**A8K6A7 (Alpha-mannosidase), Homo sapiens**

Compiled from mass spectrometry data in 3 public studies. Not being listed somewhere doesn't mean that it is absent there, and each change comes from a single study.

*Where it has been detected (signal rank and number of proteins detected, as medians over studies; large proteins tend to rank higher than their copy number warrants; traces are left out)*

- T2 cells	no. 1400 of 4700 (1 study)
- coronary artery smooth muscle cells	no. 1400 of 3800 (1 study)
- hTERT-BJ-5ta fibroblasts	no. 1200 of 2300 (1 study)